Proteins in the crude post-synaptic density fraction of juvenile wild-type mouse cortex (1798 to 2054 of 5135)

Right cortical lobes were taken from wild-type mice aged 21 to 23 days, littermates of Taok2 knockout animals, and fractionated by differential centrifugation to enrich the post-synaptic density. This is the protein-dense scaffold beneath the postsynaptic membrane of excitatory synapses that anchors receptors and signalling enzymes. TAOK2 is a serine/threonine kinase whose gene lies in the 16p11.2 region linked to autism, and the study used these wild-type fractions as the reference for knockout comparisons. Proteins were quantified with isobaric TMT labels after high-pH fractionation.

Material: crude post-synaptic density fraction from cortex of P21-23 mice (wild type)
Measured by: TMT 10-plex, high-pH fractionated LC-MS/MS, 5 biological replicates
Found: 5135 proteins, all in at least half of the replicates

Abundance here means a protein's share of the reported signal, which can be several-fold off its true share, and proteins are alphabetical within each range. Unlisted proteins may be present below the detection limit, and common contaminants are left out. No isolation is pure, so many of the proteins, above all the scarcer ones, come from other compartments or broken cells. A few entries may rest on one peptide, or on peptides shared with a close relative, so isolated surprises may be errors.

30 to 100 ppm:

| gene name | accession | name | usual location |
| --- | --- | --- | --- |
| Abtb3 | Q6GQW0 | Ankyrin repeat- and BTB/POZ domain-containing protein 3 | membrane |
| Actl6b | Q99MR0 | Actin-like protein 6B | nucleus |
| Adam11 | Q9R1V4 | Disintegrin and metalloproteinase domain-containing protein 11 | presynaptic cell membrane and perikaryon |
| Adrm1 | Q9JKV1 | Proteasomal ubiquitin receptor ADRM1 | cytoplasm and nucleus |
| Agrn | A2ASQ1 | Agrin | synapse and cell membrane |
| Aldh9a1 | Q9JLJ2 | 4-trimethylaminobutyraldehyde dehydrogenase | cytoplasm and cytosol |
| Ankib1 | Q6ZPS6 | Ankyrin repeat and IBR domain-containing protein 1 |  |
| Ankmy2 | Q3TPE9 | Ankyrin repeat and MYND domain-containing protein 2 | cell projection and cilium |
| Api5 | O35841 | Apoptosis inhibitor 5 | nucleus and cytoplasm |
| App | P12023 | Amyloid-beta precursor protein | cell membrane and membrane |
| Arap2 | Q8BZ05 | Arf-GAP with Rho-GAP domain, ANK repeat and PH domain-containing protein 2 | cytoplasm |
| Arc | Q9WV31 | Activity-regulated cytoskeleton-associated protein | extracellular vesicle membrane and postsynaptic cell membrane |
| Arfgap3 | Q9D8S3 | ADP-ribosylation factor GTPase-activating protein 3 | cytoplasm and Golgi |
| Arl15 | Q8BGR6 | ADP-ribosylation factor-like protein 15 |  |
| Arl6ip5 | Q8R5J9 | PRA1 family protein 3 | endoplasmic reticulum and cell membrane |
| Arrb1 | Q8BWG8 | Beta-arrestin-1 | cytoplasm and nucleus |
| Atp5mk | Q78IK2 | ATP synthase F(0) complex subunit k, mitochondrial | mitochondrion |
| Atpaf1 | Q811I0 | ATP synthase mitochondrial F1 complex assembly factor 1 | mitochondrion |
| Bag2 | Q91YN9 | BAG family molecular chaperone regulator 2 |  |
| Blvra | Q9CY64 | Biliverdin reductase A | cytoplasm and cytosol |
| Bsg | P18572 | Basigin | cell membrane and photoreceptor inner segment |
| C1qb | P14106 | Complement C1q subcomponent subunit B | secreted and cell surface |
| Cab39 | Q06138 | Calcium-binding protein 39 | cytoplasm |
| Capn2 | O08529 | Calpain-2 catalytic subunit | cytoplasm and cell membrane |
| Cdh10 | P70408 | Cadherin-10 | cell membrane |
| Cdh6 | P97326 | Cadherin-6 | cell membrane |
| Celsr2 | Q9R0M0 | Cadherin EGF LAG seven-pass G-type receptor 2 | cell membrane |
| Cep135 | Q6P5D4 | Centrosomal protein of 135 kDa | cytoplasm and cytoskeleton |
| Clpx | Q9JHS4 | ATP-dependent clpX-like chaperone, mitochondrial | mitochondrion |
| Clvs2 | Q8BG92 | Clavesin-2 | Golgi and early endosome membrane |
| Clybl | Q8R4N0 | Citramalyl-CoA lyase, mitochondrial | mitochondrion |
| Cnot2 | Q8C5L3 | CCR4-NOT transcription complex subunit 2 | cytoplasm and nucleus |
| Coq8b | Q566J8 | Atypical kinase COQ8B, mitochondrial | mitochondrion and cytoplasm |
| Cpm | Q80V42 | Carboxypeptidase M | cell membrane |
| Cpne5 | Q8JZW4 | Copine-5 | perikaryon and cell projection |
| Cracd | Q5PR69 | Capping protein-inhibiting regulator of actin dynamics | cytoplasm and cytosol |
| Csnk1e | Q9JMK2 | Casein kinase I isoform epsilon | cytoplasm and nucleus |
| Cspg4 | Q8VHY0 | Chondroitin sulfate proteoglycan 4 | cell membrane and apical cell membrane |
| Cspg5 | Q71M36 | Chondroitin sulfate proteoglycan 5 | cell membrane and synaptic cell membrane |
| Cul2 | Q9D4H8 | Cullin-2 | nucleus |
| Cxadr | P97792 | Coxsackievirus and adenovirus receptor homolog | cell membrane and basolateral cell membrane |
| Cyth1 | Q9QX11 | Cytohesin-1 | cell membrane and cytoplasm |
| Ddx39b | Q9Z1N5 | Spliceosome RNA helicase Ddx39b | nucleus and cytoplasm |
| Dhx57 | Q6P5D3 | Putative ATP-dependent RNA helicase DHX57 |  |
| Dmxl1 | Q6PNC0 | DmX-like protein 1 |  |
| Dnajc16 | Q80TN4 | DnaJ homolog subfamily C member 16 | endoplasmic reticulum |
| Dpm1 | O70152 | Dolichol-phosphate mannosyltransferase subunit 1 | endoplasmic reticulum |
| Dpysl4 | O35098 | Dihydropyrimidinase-related protein 4 | cytoplasm |
| Drg2 | Q9QXB9 | Developmentally-regulated GTP-binding protein 2 | nucleus and cytoplasm |
| Dtx3 | Q80V91 | Probable E3 ubiquitin-protein ligase DTX3 | cytoplasm |
| Ears2 | Q9CXJ1 | Nondiscriminating glutamyl-tRNA synthetase EARS2, mitochondrial | mitochondrion |
| Ecpas | Q6PDI5 | Proteasome adapter and scaffold protein ECM29 | endoplasmic reticulum and endosome |
| Ecsit | Q9QZH6 | Evolutionarily conserved signaling intermediate in Toll pathway, mitochondrial | cytoplasm and nucleus |
| Elmo1 | Q8BPU7 | Engulfment and cell motility protein 1 | cytoplasm and cell membrane |
| Emc8 | O70378 | ER membrane protein complex subunit 8 | endoplasmic reticulum |
| Emsy | Q8BMB0 | BRCA2-interacting transcriptional repressor EMSY | nucleus |
| Ephb2 | P54763 | Ephrin type-B receptor 2 | cell membrane and cell projection |
| Epn2 | Q8CHU3 | Epsin-2 | cytoplasm |
| Etfb | Q9DCW4 | Electron transfer flavoprotein subunit beta | mitochondrion |
| Exoc6 | Q8R313 | Exocyst complex component 6 | cytoplasm and perinuclear region |
| Fabp3 | P11404 | Fatty acid-binding protein, heart | cytoplasm |
| Fads1 | Q920L1 | Acyl-CoA (8-3)-desaturase | endoplasmic reticulum and mitochondrion |
| Fastkd2 | Q922E6 | FAST kinase domain-containing protein 2, mitochondrial | mitochondrion |
| Fau | P62862 | Ubiquitin-like FUBI-ribosomal protein eS30 fusion protein | nucleus and cytoplasm |
| Fdxr | Q61578 | NADPH:adrenodoxin oxidoreductase, mitochondrial | mitochondrion |
| Fh | P97807 | Fumarate hydratase, mitochondrial | mitochondrion and cytoplasm |
| Fhl1 | P97447 | Four and a half LIM domains protein 1 | cytoplasm and nucleus |
| Fhod3 | Q76LL6 | FH1/FH2 domain-containing protein 3 | cytoplasm and cytoskeleton |
| Flad1 | Q8R123 | FAD synthase | cytoplasm |
| Fmr1 | P35922 | Fragile X messenger ribonucleoprotein 1 | cytoplasm and cytoplasmic ribonucleoprotein granule |
| Fn3krp | Q8K274 | Ketosamine-3-kinase |  |
| Frrs1l | B1AXV0 | DOMON domain-containing protein FRRS1L | cell membrane and synapse |
| Fundc2 | Q9D6K8 | FUN14 domain-containing protein 2 | mitochondrion and nucleus |
| Gabra4 | Q9D6F4 | Gamma-aminobutyric acid receptor subunit alpha-4 | cell membrane and postsynaptic cell membrane |
| Gad2 | P48320 | Glutamate decarboxylase 2 | cytoplasm and cytosol |
| Glod4 | Q9CPV4 | Glyoxalase domain-containing protein 4 | mitochondrion |
| Gnai3 | Q9DC51 | Guanine nucleotide-binding protein G(i) subunit alpha-3 | cytoplasm and cell membrane |
| Gng5 | Q80SZ7 | Guanine nucleotide-binding protein G(I)/G(S)/G(O) subunit gamma-5 | cell membrane |
| Gng7 | Q61016 | Guanine nucleotide-binding protein G(I)/G(S)/G(O) subunit gamma-7 | cell membrane |
| Golga5 | Q9QYE6 | Golgin subfamily A member 5 | Golgi |
| Got1 | P05201 | Aspartate aminotransferase, cytoplasmic | cytoplasm |
| Gprc5b | Q923Z0 | G-protein coupled receptor family C group 5 member B | cell membrane and cytoplasmic vesicle membrane |
| Gpsm1 | Q6IR34 | G-protein-signaling modulator 1 | cytoplasm and cytosol |
| Grb2 | Q60631 | Growth factor receptor-bound protein 2 | nucleus and cytoplasm |
| Grin2d | Q03391 | Glutamate receptor ionotropic, NMDA 2D | cell membrane and postsynaptic cell membrane |
| Habp4 | Q9JKS5 | Intracellular hyaluronan-binding protein 4 | nucleus and cytoplasm |
| Hecw2 | Q6I6G8 | E3 ubiquitin-protein ligase HECW2 | cytoplasm and cytoskeleton |
| Hibch | Q8QZS1 | 3-hydroxyisobutyryl-CoA hydrolase, mitochondrial | mitochondrion |
| Hmgcs1 | Q8JZK9 | Hydroxymethylglutaryl-CoA synthase, cytoplasmic | cytoplasm |
| Hmgn2 | P09602 | Non-histone chromosomal protein HMG-17 | nucleus and cytoplasm |
| Homer3 | Q99JP6 | Homer protein homolog 3 | cytoplasm and postsynaptic density |
| Hsd17b10 | O08756 | 3-hydroxyacyl-CoA dehydrogenase type-2 | mitochondrion |
| Iap | P03975 | IgE-binding protein |  |
| Ica1 | P97411 | Islet cell autoantigen 1 | cytoplasm and cytosol |
| Idh1 | O88844 | Isocitrate dehydrogenase [NADP] cytoplasmic | cytoplasm and cytosol |
| Ipo5 | Q8BKC5 | Importin-5 | cytoplasm and nucleus |
| Irgq | Q8VIM9 | Immunity-related GTPase family Q protein | lysosome and cytoplasmic vesicle |
| Itch | Q8C863 | E3 ubiquitin-protein ligase Itchy | cell membrane and cytoplasm |
| Itpr2 | Q9Z329 | Inositol 1,4,5-trisphosphate-gated calcium channel ITPR2 | endoplasmic reticulum and cytoplasmic vesicle |
| Jak2 | Q62120 | Tyrosine-protein kinase JAK2 | endomembrane system and cytoplasm |
| Kcnma1 | Q08460 | Calcium-activated potassium channel subunit alpha-1 | cell membrane |
| Kiaa0513 | Q8R0A7 | Uncharacterized protein KIAA0513 |  |
| Lancl1 | O89112 | Glutathione S-transferase LANCL1 | cytoplasm and cell membrane |
| Lap3 | Q9CPY7 | Cytosol aminopeptidase | cytoplasm |
| Lias | Q99M04 | Lipoyl synthase, mitochondrial | mitochondrion |
| Lin7b | O88951 | Protein lin-7 homolog B | cell membrane and basolateral cell membrane |
| Lingo1 | Q9D1T0 | Leucine-rich repeat and immunoglobulin-like domain-containing nogo receptor-interacting protein 1 | cell membrane |
| Lrch2 | Q3UMG5 | Leucine-rich repeat and calponin homology domain-containing protein 2 |  |
| Lrrc40 | Q9CRC8 | Leucine-rich repeat-containing protein 40 |  |
| Lrrtm3 | Q8BZ81 | Leucine-rich repeat transmembrane neuronal protein 3 | cell membrane and postsynaptic cell membrane |
| Map2k7 | Q8CE90 | Dual specificity mitogen-activated protein kinase kinase 7 | nucleus and cytoplasm |
| Mapk8ip1 | Q9WVI9 | C-Jun-amino-terminal kinase-interacting protein 1 | cytoplasm and perinuclear region |
| Mast4 | Q811L6 | Microtubule-associated serine/threonine-protein kinase 4 | cytoplasm |
| Mcat | Q8R3F5 | Malonyl-CoA-acyl carrier protein transacylase, mitochondrial | mitochondrion |
| Mecp2 | Q9Z2D6 | Methyl-CpG-binding protein 2 | nucleus |
| Mief1 | Q8BGV8 | Mitochondrial dynamics protein MID51 | mitochondrion |
| Mkrn2 | Q9ERV1 | E3 ubiquitin-protein ligase makorin-2 | cytoplasm and nucleus |
| Mlip | Q5FW52 | Muscular LMNA-interacting protein | nucleus and pml body |
| Morn4 | Q6PGF2 | MORN repeat-containing protein 4 | cytoplasm and cell projection |
| Mrpl13 | Q9D1P0 | Large ribosomal subunit protein uL13m | mitochondrion |
| Mrpl3 | Q99N95 | Large ribosomal subunit protein uL3m | mitochondrion |
| Mrpl41 | Q9CQN7 | Large ribosomal subunit protein mL41 | mitochondrion |
| Mrpl58 | Q8R035 | Large ribosomal subunit protein mL62 | mitochondrion |
| Mrps6 | P58064 | Small ribosomal subunit protein bS6m | mitochondrion |
| Mrps9 | Q9D7N3 | Small ribosomal subunit protein uS9m | mitochondrion |
| Mta1 | Q8K4B0 | Metastasis-associated protein MTA1 | nucleus and cytoplasm |
| Mtatp8 | P03930 | ATP synthase F(0) complex subunit 8 | mitochondrion |
| Mtfp1 | Q9CRB8 | Mitochondrial fission process protein 1 | mitochondrion |
| Mtnd4 | P03911 | NADH-ubiquinone oxidoreductase chain 4 | mitochondrion |
| Mtss2 | Q6P9S0 | Protein MTSS 2 | cytoplasm and cell projection |
| Myl4 | P09541 | Myosin light chain 4 |  |
| Myl6b | Q8CI43 | Myosin light chain 6B |  |
| Nck2 | O55033 | Cytoplasmic protein NCK2 | cytoplasm and endoplasmic reticulum |
| Nckipsd | Q9ESJ4 | NCK-interacting protein with SH3 domain | nucleus |
| Ndufa13 | Q9ERS2 | NADH dehydrogenase [ubiquinone] 1 alpha subcomplex subunit 13 | mitochondrion and nucleus |
| Ndufaf3 | Q9JKL4 | NADH dehydrogenase [ubiquinone] 1 alpha subcomplex assembly factor 3 | nucleus and mitochondrion |
| Ndufb1 | P0DN34 | NADH dehydrogenase [ubiquinone] 1 beta subcomplex subunit 1 | mitochondrion |
| Ndufb8 | Q9D6J5 | NADH dehydrogenase [ubiquinone] 1 beta subcomplex subunit 8, mitochondrial | mitochondrion |
| Ndufb9 | Q9CQJ8 | NADH dehydrogenase [ubiquinone] 1 beta subcomplex subunit 9 | mitochondrion |
| Ndufs3 | Q9DCT2 | NADH dehydrogenase [ubiquinone] iron-sulfur protein 3, mitochondrial | mitochondrion |
| Neo1 | P97798 | Neogenin | cell membrane |
| Neto1 | Q8R4I7 | Neuropilin and tolloid-like protein 1 | membrane and postsynaptic density membrane |
| Nhsl3 | A2A7S8 | NHS-like protein 3 |  |
| Nisch | Q80TM9 | Nischarin | cell membrane and cytoplasm |
| Nos1ap | Q9D3A8 | Carboxyl-terminal PDZ ligand of neuronal nitric oxide synthase protein | cell projection and filopodium |
| Nudcd3 | Q8R1N4 | NudC domain-containing protein 3 |  |
| Ociad1 | Q9CRD0 | OCIA domain-containing protein 1 | endosome |
| Ocrl | Q6NVF0 | Inositol polyphosphate 5-phosphatase OCRL | cytoplasmic vesicle and phagosome membrane |
| Odr4 | Q4PJX1 | Protein odr-4 homolog | membrane |
| Olfm3 | P63056 | Noelin-3 | secreted and synapse |
| Pacsin3 | Q99JB8 | Protein kinase C and casein kinase II substrate protein 3 | cytoplasm and cell membrane |
| Paics | Q9DCL9 | Bifunctional phosphoribosylaminoimidazole carboxylase/phosphoribosylaminoimidazole succinocarboxamide synthetase |  |
| Pcm1 | Q9R0L6 | Pericentriolar material 1 protein | cytoplasm and cytoskeleton |
| Pde1a | Q61481 | Dual specificity calcium/calmodulin-dependent 3',5'-cyclic nucleotide phosphodiesterase 1A | cell projection and cilium |
| Pde1b | Q01065 | Dual specificity calcium/calmodulin-dependent 3',5'-cyclic nucleotide phosphodiesterase 1B | cytoplasm and cytosol |
| Pdlim5 | Q8CI51 | PDZ and LIM domain protein 5 | postsynaptic density and presynapse |
| Pds5b | Q4VA53 | Sister chromatid cohesion protein PDS5 homolog B | nucleus |
| Pdxdc1 | Q99K01 | Pyridoxal-dependent decarboxylase domain-containing protein 1 |  |
| Pdzd11 | Q9CZG9 | PDZ domain-containing protein 11 | cytoplasm and cell junction |
| Pex5 | O09012 | Peroxisomal targeting signal 1 receptor | cytoplasm and cytosol |
| Pigk | Q9CXY9 | GPI-anchor transamidase | endoplasmic reticulum |
| Pik3r4 | Q8VD65 | Phosphoinositide 3-kinase regulatory subunit 4 | late endosome and cytoplasmic vesicle |
| Pip4k2b | Q80XI4 | Phosphatidylinositol 5-phosphate 4-kinase type-2 beta | endoplasmic reticulum and cell membrane |
| Pip4k2c | Q91XU3 | Phosphatidylinositol 5-phosphate 4-kinase type-2 gamma | endoplasmic reticulum and cytoplasm |
| Pnpla6 | Q3TRM4 | Patatin-like phospholipase domain-containing protein 6 | endoplasmic reticulum |
| Poldip3 | Q8BG81 | Polymerase delta-interacting protein 3 | nucleus and cytoplasm |
| Ppif | Q99KR7 | Peptidyl-prolyl cis-trans isomerase F, mitochondrial | mitochondrion |
| Ppme1 | Q8BVQ5 | Protein phosphatase methylesterase 1 |  |
| Ppox | P51175 | Protoporphyrinogen oxidase | mitochondrion |
| Ppp2r2a | Q6P1F6 | Serine/threonine-protein phosphatase 2A 55 kDa regulatory subunit B alpha isoform |  |
| Ppp2r2c | Q8BG02 | Serine/threonine-protein phosphatase 2A 55 kDa regulatory subunit B gamma isoform |  |
| Ppp2r5e | Q61151 | Serine/threonine-protein phosphatase 2A 56 kDa regulatory subunit epsilon isoform | cytoplasm |
| Ppp6r3 | Q922D4 | Serine/threonine-protein phosphatase 6 regulatory subunit 3 | cytoplasm and nucleus |
| Prdx3 | P20108 | Thioredoxin-dependent peroxide reductase, mitochondrial | mitochondrion and cytoplasm |
| Prkcd | P28867 | Protein kinase C delta type | cytoplasm and perinuclear region |
| Prodh | Q9WU79 | Proline dehydrogenase 1, mitochondrial | mitochondrion |
| Psma1 | Q9R1P4 | Proteasome subunit alpha type-1 | cytoplasm and nucleus |
| Psma5 | Q9Z2U1 | Proteasome subunit alpha type-5 | cytoplasm and nucleus |
| Psmb6 | Q60692 | Proteasome subunit beta type-6 | cytoplasm and nucleus |
| Ptbp2 | Q91Z31 | Polypyrimidine tract-binding protein 2 | nucleus |
| Ptpra | P18052 | Receptor-type tyrosine-protein phosphatase alpha | cell membrane and cell junction |
| Ptprf | A2A8L5 | Receptor-type tyrosine-protein phosphatase F | membrane |
| Pum1 | Q80U78 | Pumilio homolog 1 | cytoplasm and p-body |
| Q8C3W1 | Q8C3W1 | Uncharacterized protein C1orf198 homolog | cytoplasm |
| Qrsl1 | Q9CZN8 | Glutamyl-tRNA(Gln) amidotransferase subunit A, mitochondrial | mitochondrion |
| R3hdm2 | Q80TM6 | R3H domain-containing protein 2 | nucleus |
| Rab4b | Q91ZR1 | Ras-related protein Rab-4B | cell membrane and early endosome membrane |
| Rab6b | P61294 | Ras-related protein Rab-6B | Golgi and endoplasmic reticulum |
| Rab8b | P61028 | Ras-related protein Rab-8B | cell membrane and cytoplasmic vesicle |
| Rabl6 | Q5U3K5 | Rab-like protein 6 | nucleus and cytoplasm |
| Raf1 | Q99N57 | RAF proto-oncogene serine/threonine-protein kinase | cytoplasm and cell membrane |
| Rap2b | P61226 | Ras-related protein Rap-2b | recycling endosome membrane |
| Rgma | Q6PCX7 | Repulsive guidance molecule A | cell membrane |
| Rgs12 | Q8CGE9 | Regulator of G-protein signaling 12 | nucleus and cytoplasm |
| Rgs17 | Q9QZB0 | Regulator of G-protein signaling 17 | membrane and synapse |
| Rhbdf1 | Q6PIX5 | Inactive rhomboid protein 1 | endoplasmic reticulum and Golgi |
| Rnf214 | Q8BFU3 | RING finger protein 214 |  |
| Rpn2 | Q9DBG6 | Dolichyl-diphosphooligosaccharide--protein glycosyltransferase subunit 2 | endoplasmic reticulum |
| Rps26 | P62855 | Small ribosomal subunit protein eS26 | cytoplasm and cytosol |
| Ruvbl1 | P60122 | RuvB-like 1 | nucleus and nucleoplasm |
| Ryr3 | A2AGL3 | Ryanodine receptor 3 | sarcoplasmic reticulum membrane |
| S100a4 | P07091 | Protein S100-A4 | secreted and nucleus |
| Sec14l2 | Q99J08 | SEC14-like protein 2 | cytoplasm and nucleus |
| Sh2d5 | Q8JZW5 | SH2 domain-containing protein 5 | postsynaptic density |
| Slc25a46 | Q9CQS4 | Mitochondrial outer membrane protein SLC25A46 | mitochondrion |
| Slc2a3 | P32037 | Solute carrier family 2, facilitated glucose transporter member 3 | cell membrane and perikaryon |
| Slc4a8 | Q8JZR6 | Electroneutral sodium bicarbonate exchanger 1 | cell membrane and apical cell membrane |
| Slc6a1 | P31648 | Sodium- and chloride-dependent GABA transporter 1 | cell membrane and presynapse |
| Slc7a8 | Q9QXW9 | Large neutral amino acids transporter small subunit 2 | cell membrane and basolateral cell membrane |
| Slit2 | Q9R1B9 | Slit homolog 2 protein | secreted |
| Smarcc2 | Q6PDG5 | SWI/SNF complex subunit SMARCC2 | nucleus |
| Smc3 | Q9CW03 | Structural maintenance of chromosomes protein 3 | nucleus and chromosome |
| Smchd1 | Q6P5D8 | Structural maintenance of chromosomes flexible hinge domain-containing protein 1 | chromosome |
| Snrpd2 | P62317 | Small nuclear ribonucleoprotein Sm D2 | cytoplasm and cytosol |
| Snx18 | Q91ZR2 | Sorting nexin-18 | endomembrane system and endosome membrane |
| Sorl1 | O88307 | Sortilin-related receptor | Golgi and endosome membrane |
| Sqor | Q9R112 | Sulfide:quinone oxidoreductase, mitochondrial | mitochondrion |
| Sst | P60041 | Somatostatin | secreted |
| Stip1 | Q60864 | Stress-induced-phosphoprotein 1 | cytoplasm and nucleus |
| Stk39 | Q9Z1W9 | STE20/SPS1-related proline-alanine-rich protein kinase | cytoplasm and nucleus |
| Stmn3 | O70166 | Stathmin-3 | Golgi and cell projection |
| Stxbp3 | Q60770 | Syntaxin-binding protein 3 | cytoplasm and cytosol |
| Syngr3 | Q8R191 | Synaptogyrin-3 | cytoplasmic vesicle and secretory vesicle |
| Sytl2 | Q99N50 | Synaptotagmin-like protein 2 | melanosome membrane and cell membrane |
| Tars1 | Q9D0R2 | Threonine--tRNA ligase 1, cytoplasmic | cytoplasm |
| Tbl1x | Q9QXE7 | F-box-like/WD repeat-containing protein TBL1X | nucleus |
| Tbrg4 | Q91YM4 | FAST kinase domain-containing protein 4 | mitochondrion |
| Tdrd3 | Q91W18 | Tudor domain-containing protein 3 | cytoplasm and nucleus |
| Tecpr1 | Q80VP0 | Tectonin beta-propeller repeat-containing protein 1 | cytoplasmic vesicle and autophagosome membrane |
| Tmeff2 | Q9QYM9 | Tomoregulin-2 | membrane |
| Tmem126a | Q9D8Y1 | Transmembrane protein 126A | mitochondrion |
| Tmem65 | Q4VAE3 | Transmembrane protein 65 | cell membrane and mitochondrion |
| Tmx2 | Q9D710 | Thioredoxin-related transmembrane protein 2 | endoplasmic reticulum and mitochondrion |
| Tnpo2 | Q99LG2 | Transportin-2 | cytoplasm and nucleus |
| Tomm22 | Q9CPQ3 | Mitochondrial import receptor subunit TOM22 homolog | mitochondrion |
| Trappc2l | Q9JME7 | Trafficking protein particle complex subunit 2-like protein | cytoplasm and perinuclear region |
| Trim2 | Q9ESN6 | Tripartite motif-containing protein 2 | cytoplasm |
| Trmu | Q9DAT5 | Mitochondrial tRNA-specific 2-thiouridylase 1 | mitochondrion |
| Trpv2 | Q9WTR1 | Transient receptor potential cation channel subfamily V member 2 | cell membrane and cytoplasm |
| Tspyl4 | Q8VD63 | Testis-specific Y-encoded-like protein 4 |  |
| Ttbk1 | Q6PCN3 | Tau-tubulin kinase 1 | cytoplasm |
| Tubg1 | P83887 | Tubulin gamma-1 chain | cytoplasm and cytoskeleton |
| Tubgcp2 | Q921G8 | Gamma-tubulin complex component 2 | cytoplasm and cytoskeleton |
| Uqcc2 | Q9CQY6 | Ubiquinol-cytochrome c reductase complex assembly factor 2 | mitochondrion |
| Usp15 | Q8R5H1 | Ubiquitin carboxyl-terminal hydrolase 15 | cytoplasm and nucleus |
| Vac14 | Q80WQ2 | Protein VAC14 homolog | endosome membrane and microsome membrane |
| Vps11 | Q91W86 | Vacuolar protein sorting-associated protein 11 homolog | late endosome membrane and lysosome |
| Vps41 | Q5KU39 | Vacuolar protein sorting-associated protein 41 homolog | endosome membrane and late endosome membrane |
| Vps50 | Q8CI71 | Syndetin | recycling endosome and membrane |
| Vps52 | Q8C754 | Vacuolar protein sorting-associated protein 52 homolog | Golgi and endosome membrane |
| Wars2 | Q9CYK1 | Tryptophan--tRNA ligase, mitochondrial | mitochondrion |
| Wasf3 | Q8VHI6 | Actin-binding protein WASF3 | cytoplasm and cytoskeleton |
| Wdr11 | Q8K1X1 | WD repeat-containing protein 11 | cytoplasm and cytoskeleton |
| Wipi2 | Q80W47 | WD repeat domain phosphoinositide-interacting protein 2 | preautophagosomal structure membrane |
| Wwc2 | Q6NXJ0 | Protein WWC2 | cytoplasm and cytosol |
| Xpo1 | Q6P5F9 | Exportin-1 | cytoplasm and nucleus |
| Zzef1 | Q5SSH7 | Zinc finger ZZ-type and EF-hand domain-containing protein 1 |  |